RBM17, Splicing factor 45 in Equus caballus

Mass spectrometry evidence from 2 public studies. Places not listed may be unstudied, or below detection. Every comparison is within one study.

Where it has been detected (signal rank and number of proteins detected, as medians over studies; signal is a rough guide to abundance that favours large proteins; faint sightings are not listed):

superficial digital flexor tendon: rank 2400 of 4600 (1 study)
deep digital flexor tendon: rank 2600 of 3900 (1 study)
common digital extensor tendon: rank 2600 of 3800 (1 study)
left ventricle: rank 3100 of 4500 (1 study)